## BT_3470 – Putative dehydrogenase in Bacteroides thetaiotaomicron

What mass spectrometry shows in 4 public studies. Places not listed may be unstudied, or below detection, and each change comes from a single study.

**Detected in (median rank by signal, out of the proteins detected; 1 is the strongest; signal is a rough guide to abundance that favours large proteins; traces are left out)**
* cultured cells (Bacteroides thetaiotaomicron with Agathobacter rectalis) [no. 690 of 2000 (1 study)]
* cultured cells [no. 800 of 2000 (3 studies, 610 to 1000)]

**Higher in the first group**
* egg-white protein vs glucose as sole carbon source, in Bacteroides thetaiotaomicron VPI-5482 cultures in minimal medium: 2.5× (n=3)
* mucin vs glucose as sole carbon source, in Bacteroides thetaiotaomicron VPI-5482 cultures in minimal medium: 3.3× (n=3)
* soy protein vs glucose as sole carbon source, in Bacteroides thetaiotaomicron VPI-5482 cultures in minimal medium: 2.7× (n=3)

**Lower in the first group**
* glucose-6-phosphate dehydrogenase (BT1221) deletion vs wild type, in outer membrane vesicles from cultures of Bacteroides thetaiotaomicron VPI-5482: 1.7× (n=5)
* BT1221 (G6PDH) deletion vs wild type, in whole cells of Bacteroides thetaiotaomicron VPI-5482: 2.1× (n=6)